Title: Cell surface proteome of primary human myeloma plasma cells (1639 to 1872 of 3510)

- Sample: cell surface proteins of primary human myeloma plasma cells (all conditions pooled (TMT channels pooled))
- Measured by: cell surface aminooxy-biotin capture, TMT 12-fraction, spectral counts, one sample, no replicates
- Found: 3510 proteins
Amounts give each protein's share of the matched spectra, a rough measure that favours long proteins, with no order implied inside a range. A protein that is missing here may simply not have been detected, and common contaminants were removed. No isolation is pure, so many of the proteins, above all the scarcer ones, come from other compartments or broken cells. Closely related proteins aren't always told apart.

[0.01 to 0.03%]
Alanine--tRNA ligase, mitochondrial (AARS2): known location: mitochondrion; ATP-binding cassette sub-family F member 2 (ABCF2); ATP-binding cassette sub-family F member 3 (ABCF3); 3-ketoacyl-CoA thiolase, peroxisomal (ACAA1): known location: peroxisome; Peroxisomal acyl-coenzyme A oxidase 1 (ACOX1): known location: peroxisome; Malonate--CoA ligase ACSF3, mitochondrial (ACSF3): known location: mitochondrion; Adenosine deaminase 2 (ADA2): known location: secreted; Double-stranded RNA-specific adenosine deaminase (ADAR): known location: cytoplasm and nucleus.
Alpha-adducin (ADD1): known location: cytoplasm and cytoskeleton; Adhesion G protein-coupled receptor B3 (ADGRB3): known location: cell membrane; Alcohol dehydrogenase class-3 (ADH5): known location: cytoplasm; Adenylosuccinate synthetase isozyme 2 (ADSS2): known location: cytoplasm and mitochondrion; 1-acyl-sn-glycerol-3-phosphate acyltransferase gamma (AGPAT3): known location: endoplasmic reticulum and nucleus; Activator of 90 kDa heat shock protein ATPase homolog 1 (AHSA1): known location: cytoplasm and cytosol; Alpha-2-HS-glycoprotein (AHSG): known location: secreted; GTP:AMP phosphotransferase AK3, mitochondrial (AK3): known location: mitochondrion.
A-kinase anchor protein 13 (AKAP13): known location: cytoplasm and cytosol; Aldo-keto reductase family 1 member B1 (AKR1B1): known location: cytoplasm; Dol-P-Man:Man(5)GlcNAc(2)-PP-Dol alpha-1,3-mannosyltransferase (ALG3): known location: endoplasmic reticulum; Dolichyl pyrophosphate Man9GlcNAc2 alpha-1,3-glucosyltransferase (ALG6): known location: endoplasmic reticulum; Protein AMBP (AMBP): known location: secreted and endoplasmic reticulum; Apolipoprotein A-I (APOA1): known location: secreted; DCC-interacting protein 13-alpha (APPL1): known location: early endosome membrane and nucleus; Arf-GAP with Rho-GAP domain, ANK repeat and PH domain-containing protein 1 (ARAP1): known location: cytoplasm and Golgi.
Rho GTPase-activating protein 12 (ARHGAP12); ADP-ribosylation factor-like protein 3 (ARL3): known location: Golgi and cytoplasm; Actin-related protein 2/3 complex subunit 2 (ARPC2): known location: cytoplasm and cytoskeleton; Activating signal cointegrator 1 complex subunit 3 (ASCC3): known location: nucleus and cytoplasm; ATPase family AAA domain-containing protein 3A (ATAD3A): known location: mitochondrion; Ubiquitin-like-conjugating enzyme ATG3 (ATG3): known location: cytoplasm; Beta-1,4-galactosyltransferase 1 (B4GALT1): known location: Golgi and cell membrane; Bleomycin hydrolase (BLMH): known location: cytoplasm and cytoplasmic granule.
3'(2'),5'-bisphosphate nucleotidase 1 (BPNT1); TATA-binding protein-associated factor 172 (BTAF1): known location: nucleus; Phospholipid transfer protein C2CD2L (C2CD2L): known location: endoplasmic reticulum and cell membrane; Small membrane A-kinase anchor protein (C2orf88): known location: cell membrane; Calcyclin-binding protein (CACYBP): known location: nucleus and cytoplasm; Calcium/calmodulin-dependent protein kinase type II subunit delta (CAMK2D): known location: cell membrane and sarcolemma; Immunoglobulin superfamily member 2 (CD101): known location: membrane; Cell surface glycoprotein CD200 receptor 1 (CD200R1): known location: cell membrane and secreted.
Carbohydrate sulfotransferase 12 (CHST12): known location: Golgi; Calcium and integrin-binding protein 1 (CIB1): known location: membrane and cell membrane; Citramalyl-CoA lyase, mitochondrial (CLYBL): known location: mitochondrion; CCHC-type zinc finger nucleic acid binding protein (CNBP): known location: nucleus and cytoplasm; Calponin-2 (CNN2); Conserved oligomeric Golgi complex subunit 3 (COG3): known location: Golgi; Atypical kinase COQ8A, mitochondrial (COQ8A): known location: mitochondrion; Copine-1 (CPNE1): known location: nucleus and cytoplasm.
Complement receptor type 1 (CR1): known location: membrane; Complement receptor type 2 (CR2): known location: cell membrane; Cullin-1 (CUL1); Cullin-5 (CUL5): known location: nucleus; Cytochrome P450 20A1 (CYP20A1): known location: membrane; Dynactin subunit 2 (DCTN2): known location: cytoplasm and cytoskeleton; L-xylulose reductase (DCXR): known location: membrane; Diacylglycerol kinase zeta (DGKZ): known location: nucleus and cytoplasm.
DnaJ homolog subfamily C member 9 (DNAJC9): known location: nucleus and cytoplasm; Docking protein 3 (DOK3): known location: cytoplasm and cell membrane; Protein C-mannosyl-transferase DPY19L1 (DPY19L1): known location: endoplasmic reticulum; EH domain-containing protein 1 (EHD1): known location: recycling endosome membrane and early endosome membrane; Interferon-induced, double-stranded RNA-activated protein kinase (EIF2AK2): known location: cytoplasm and nucleus; Translation initiation factor eIF2B subunit delta (EIF2B4): known location: cytoplasm and cytosol; Eukaryotic translation initiation factor 2 subunit 3 (EIF2S3): known location: cytoplasm and cytosol; Eukaryotic translation initiation factor 3 subunit G (EIF3G): known location: cytoplasm and nucleus.
Epoxide hydrolase 1 (EPHX1): known location: microsome membrane and endoplasmic reticulum; Eosinophil peroxidase (EPX): known location: cytoplasmic granule; ELKS/Rab6-interacting/CAST family member 1 (ERC1): known location: cytoplasm and cytoskeleton; Glutamate-rich protein 3 (ERICH3): known location: cell projection and cilium; Endothelial cell-selective adhesion molecule (ESAM): known location: cell junction and adherens junction; Exocyst complex component 7 (EXOC7): known location: cytoplasm and cytosol; Membrane protein FAM174A (FAM174A): known location: membrane; Glycosaminoglycan xylosylkinase (FAM20B): known location: Golgi.
Phenylalanine--tRNA ligase alpha subunit (FARSA): known location: cytoplasm; IgG receptor FcRn large subunit p51 (FCGRT): known location: cell membrane and endosome membrane; Farnesyl pyrophosphate synthase (FDPS): known location: cytoplasm; Ferritin light chain (FTL): known location: cytoplasmic vesicle and autophagosome; Galactokinase (GALK1); Ribosome-releasing factor 2, mitochondrial (GFM2): known location: mitochondrion; GRB10-interacting GYF protein 2 (GIGYF2); Glycerol kinase (GK): known location: mitochondrion and nucleus.
Lactoylglutathione lyase (GLO1); Mannose-1-phosphate guanylyltransferase catalytic subunit beta (GMPPB): known location: cytoplasm; Golgin subfamily A member 3 (GOLGA3): known location: cytoplasm and Golgi; Golgi reassembly-stacking protein 2 (GORASP2): known location: Golgi and endoplasmic reticulum; G-protein coupled receptor family C group 5 member D (GPRC5D): known location: cell membrane; Histone H1.2 (H1-2): known location: nucleus and chromosome; HBS1-like protein (HBS1L): known location: cytoplasm; E3 ubiquitin-protein ligase HECTD1 (HECTD1).
Ferroxidase HEPHL1 (HEPHL1): known location: membrane; Protein HID1 (HID1): known location: cytoplasm and Golgi; Hexokinase-2 (HK2): known location: mitochondrion and cytoplasm; High mobility group protein B1 (HMGB1): known location: nucleus and chromosome; Hydroxymethylglutaryl-CoA lyase, mitochondrial (HMGCL): known location: mitochondrion and peroxisome; Heterogeneous nuclear ribonucleoprotein U-like protein 1 (HNRNPUL1): known location: nucleus; Heterochromatin protein 1-binding protein 3 (HP1BP3): known location: nucleus and chromosome; (3R)-3-hydroxyacyl-CoA dehydrogenase (HSD17B8): known location: mitochondrion.
10 kDa heat shock protein, mitochondrial (HSPE1): known location: mitochondrion; 17S U2 SnRNP complex component HTATSF1 (HTATSF1): known location: nucleus and chromosome; Iron-sulfur cluster assembly factor IBA57, mitochondrial (IBA57): known location: mitochondrion; Interleukin enhancer-binding factor 2 (ILF2): known location: nucleus and nucleolus; Inverted formin-2 (INF2): known location: cytoplasm and perinuclear region; Phosphatidylinositol 3,4,5-trisphosphate 5-phosphatase 2 (INPPL1): known location: cytoplasm and cytosol; Importin-11 (IPO11): known location: cytoplasm and nucleus; Interferon-stimulated gene 20 kDa protein (ISG20): known location: nucleus and nucleolus.
Integral membrane protein 2A (ITM2A): known location: membrane; Potassium voltage-gated channel subfamily KQT member 5 (KCNQ5): known location: cell membrane; Serine beta-lactamase-like protein LACTB, mitochondrial (LACTB): known location: mitochondrion; Galectin-3 (LGALS3): known location: cytoplasm and nucleus; LIM and senescent cell antigen-like-containing domain protein 1 (LIMS1): known location: cell junction and focal adhesion; Lysosomal cobalamin transport escort protein LMBD1 (LMBRD1): known location: endoplasmic reticulum and lysosome; Lipase maturation factor 2 (LMF2): known location: endoplasmic reticulum; Low-density lipoprotein receptor-related protein 10 (LRP10): known location: membrane and coated pit.
Low-density lipoprotein receptor-related protein 4 (LRP4): known location: cell membrane; Low-density lipoprotein receptor-related protein 8 (LRP8): known location: cell membrane and secreted; Leucine-rich repeat serine/threonine-protein kinase 1 (LRRK1): known location: cytoplasm and cell membrane; Lymphocyte-specific protein 1 (LSP1): known location: cell membrane; Cell growth-regulating nucleolar protein (LYAR): known location: nucleus and nucleolus; Acyl-protein thioesterase 1 (LYPLA1): known location: cytoplasm and cell membrane; LysM and putative peptidoglycan-binding domain-containing protein 3 (LYSMD3): known location: cell membrane and Golgi; Mesencephalic astrocyte-derived neurotrophic factor (MANF): known location: secreted and endoplasmic reticulum.
Dual specificity mitogen-activated protein kinase kinase 3 (MAP2K3); S-adenosylmethionine synthase isoform type-2 (MAT2A); Mitochondrial antiviral-signaling protein (MAVS): known location: mitochondrion and peroxisome; Membrane-bound acylglycerophosphatidylinositol O-acyltransferase MBOAT7 (MBOAT7): known location: endoplasmic reticulum; NAD-dependent malic enzyme, mitochondrial (ME2): known location: mitochondrion; Microfibril-associated glycoprotein 3 (MFAP3): known location: cell membrane; Macrophage migration inhibitory factor (MIF): known location: secreted and cytoplasm; C-type mannose receptor 2 (MRC2): known location: membrane.
NAD kinase 2, mitochondrial (NADK2): known location: mitochondrion; N-acetyl-D-glucosamine kinase (NAGK); Alpha-N-acetylglucosaminidase (NAGLU): known location: lysosome; Nuclear autoantigenic sperm protein (NASP): known location: cytoplasm and nucleus; Nucleoside diphosphate kinase 3 (NME3): known location: mitochondrion and cytoplasm; Neuropilin-1 (NRP1): known location: secreted and mitochondrion; Cytosolic 5'-nucleotidase 3A (NT5C3A): known location: cytoplasm and endoplasmic reticulum; 5'-nucleotidase domain-containing protein 1 (NT5DC1).
Obg-like ATPase 1 (OLA1): known location: cytoplasm and nucleus; Oxysterol-binding protein-related protein 3 (OSBPL3): known location: endoplasmic reticulum and cytoplasm; Phosphoprotein associated with glycosphingolipid-enriched microdomains 1 (PAG1): known location: cell membrane; Serine/threonine-protein kinase PAK 2 (PAK2): known location: cytoplasm and nucleus; 4'-phosphopantetheine phosphatase (PANK4): known location: cytoplasm; Protein mono-ADP-ribosyltransferase PARP9 (PARP9): known location: cytoplasm and cytosol; Protein-L-isoaspartate(D-aspartate) O-methyltransferase (PCMT1): known location: cytoplasm and cytosol; Proliferating cell nuclear antigen (PCNA): known location: nucleus.
PDZ and LIM domain protein 5 (PDLIM5): known location: postsynaptic density and presynapse; Phosphatidylethanolamine-binding protein 1 (PEBP1): known location: cytoplasm; Phosphatase and actin regulator 4 (PHACTR4): known location: cytoplasm and cell projection; GPI-anchor transamidase component PIGS (PIGS): known location: endoplasmic reticulum; GPI-anchor transamidase component PIGT (PIGT): known location: endoplasmic reticulum; Phosphatidylinositol transfer protein beta isoform (PITPNB): known location: Golgi and endoplasmic reticulum; Phospholipid phosphatase 3 (PLPP3): known location: cell membrane and basolateral cell membrane; Arginine/serine-rich protein PNISR (PNISR): known location: nucleus.
Pinin (PNN): known location: nucleus and cell junction; Serine/threonine-protein phosphatase 2A 55 kDa regulatory subunit B alpha isoform (PPP2R2A); Protein phosphatase 3 catalytic subunit alpha (PPP3CA): known location: cytoplasm and cell membrane; Phosphatidylinositol 3,4,5-trisphosphate-dependent Rac exchanger 1 protein (PREX1): known location: cytoplasm and cytosol; Ribose-phosphate pyrophosphokinase 1 (PRPS1); 26S proteasome regulatory subunit 10B (PSMC6): known location: cytoplasm and nucleus; Protein tyrosine phosphatase type IVA 3 (PTP4A3): known location: cell membrane and early endosome; Pseudouridylate synthase 1 homolog (PUS1): known location: mitochondrion and nucleus.
Pyrroline-5-carboxylate reductase 2 (PYCR2): known location: cytoplasm and mitochondrion; Ras-related protein Rab-2A (RAB2A): known location: endoplasmic reticulum and melanosome; RalA-binding protein 1 (RALBP1): known location: cell membrane and cytoplasm; Ral GTPase-activating protein subunit beta (RALGAPB); GTP-binding nuclear protein Ran (RAN): known location: nucleus and cytoplasm; Probable arginine--tRNA ligase, mitochondrial (RARS2): known location: mitochondrion; Ras GTPase-activating protein 4B (RASA4B): known location: cytoplasm and cytosol; Ribonuclease T2 (RNASET2): known location: secreted and lysosome.
Aminopeptidase B (RNPEP): known location: secreted; Large ribosomal subunit protein eL21 (RPL21): known location: cytoplasm and cytosol; Large ribosomal subunit protein eL22 (RPL22): known location: cytoplasm; Large ribosomal subunit protein eL28 (RPL28): known location: cytoplasm; Large ribosomal subunit protein eL30 (RPL30): known location: cytoplasm; Large ribosomal subunit protein uL30 (RPL7): known location: cytoplasm; Small ribosomal subunit protein eS12 (RPS12): known location: cytoplasm and nucleus; Small ribosomal subunit protein uS15 (RPS13): known location: cytoplasm and nucleus.
Small ribosomal subunit protein uS11 (RPS14): known location: cytoplasm and nucleus; Small ribosomal subunit protein uS8 (RPS15A): known location: cytoplasm and nucleus; Small ribosomal subunit protein eS17 (RPS17): known location: cytoplasm and nucleus; Small ribosomal subunit protein eS8 (RPS8): known location: cytoplasm and membrane; Small ribosomal subunit protein uS2 (RPSA): known location: cell membrane and cytoplasm; Serine/Arginine-related protein 53 (RSRC1): known location: nucleus and cytoplasm; RNA-splicing ligase RtcB homolog (RTCB): known location: nucleus and cytoplasm; RuvB-like 2 (RUVBL2): known location: nucleus and nucleoplasm.
Sphingosine 1-phosphate receptor 4 (S1PR4): known location: cell membrane; Serine--tRNA ligase, mitochondrial (SARS2): known location: mitochondrion; Septin-2 (SEPTIN2): known location: cytoplasm and cytoskeleton; Septin-6 (SEPTIN6): known location: cytoplasm and cytoskeleton; Neuroserpin (SERPINI1): known location: secreted and cytoplasmic vesicle; Splicing factor 3B subunit 3 (SF3B3): known location: nucleus; Splicing factor, suppressor of white-apricot homolog (SFSWAP): known location: nucleus; SH2B adapter protein 2 (SH2B2): known location: cytoplasm and cell membrane.
SH2 domain-containing protein 3C (SH2D3C): known location: cytoplasm and cell membrane; SID1 transmembrane family member 2 (SIDT2): known location: lysosome and cell membrane; Mitochondrial glutamate carrier 1 (SLC25A22): known location: mitochondrion; Proton myo-inositol cotransporter (SLC2A13): known location: cell membrane; Metal cation symporter ZIP8 (SLC39A8): known location: cell membrane and lysosome; Band 3 anion transport protein (SLC4A1): known location: cell membrane and basolateral cell membrane; Sodium- and chloride-dependent betaine transporter (SLC6A12): known location: basolateral cell membrane and cell membrane; Sodium/calcium exchanger 3 (SLC8A3): known location: cell membrane and perikaryon.
C-Jun-amino-terminal kinase-interacting protein 4 (SPAG9): known location: cytoplasm and perinuclear region; Sprouty-related, EVH1 domain-containing protein 1 (SPRED1): known location: cell membrane and membrane; Serine/threonine-protein kinase 26 (STK26): known location: cytoplasm and Golgi; Serine-threonine kinase receptor-associated protein (STRAP): known location: cytoplasm and nucleus; Synaptophysin-like protein 1 (SYPL1): known location: cytoplasmic vesicle membrane and melanosome; Teneurin-4 (TENM4): known location: cell membrane and cell projection; tRNA (32-2'-O)-methyltransferase regulator THADA (THADA); Thimet oligopeptidase (THOP1): known location: cytoplasm.
Toll-like receptor 6 (TLR6): known location: cell membrane and cytoplasmic vesicle; Transmembrane emp24 domain-containing protein 1 (TMED1): known location: cell membrane and endoplasmic reticulum; Transmembrane protein 237 (TMEM237): known location: membrane and cell projection; Transmembrane protein 248 (TMEM248): known location: membrane; Osmosensitive cation channel TMEM63C (TMEM63C): known location: endoplasmic reticulum and cell membrane; Protein-tyrosine sulfotransferase 2 (TPST2): known location: Golgi; Trafficking protein particle complex subunit 8 (TRAPPC8): known location: Golgi; Trem-like transcript 2 protein (TREML2): known location: cell membrane.
tRNA methyltransferase 10 homolog C (TRMT10C): known location: mitochondrion; Tumor susceptibility gene 101 protein (TSG101): known location: cytoplasm and early endosome membrane; Tetratricopeptide repeat protein 1 (TTC1); Tyrosine-protein kinase receptor TYRO3 (TYRO3): known location: cell membrane; Ubiquitin-conjugating enzyme E2 J1 (UBE2J1): known location: endoplasmic reticulum; Cytochrome b-c1 complex subunit Rieske, mitochondrial (UQCRFS1): known location: mitochondrion; Ubiquitin carboxyl-terminal hydrolase 4 (USP4): known location: cytoplasm and nucleus; Ubiquitin carboxyl-terminal hydrolase 47 (USP47): known location: cytoplasm.
Protein VAC14 homolog (VAC14): known location: endosome membrane and microsome membrane; Vacuolar protein sorting-associated protein 11 homolog (VPS11): known location: endosome and late endosome membrane; Vacuolar protein sorting-associated protein 18 homolog (VPS18): known location: late endosome membrane and lysosome; Vacuolar protein sorting-associated protein 28 homolog (VPS28): known location: cell membrane and late endosome membrane; VPS35 endosomal protein-sorting factor-like (VPS35L): known location: membrane and endosome; Vacuolar protein sorting-associated protein 4A (VPS4A): known location: late endosome membrane and midbody; WD repeat-containing protein 48 (WDR48): known location: nucleus and cytoplasm; Exportin-4 (XPO4): known location: cytoplasm and nucleus.
Solute carrier family 53 member 1 (XPR1): known location: cell membrane; Zinc finger CCCH domain-containing protein 4 (ZC3H4): known location: chromosome.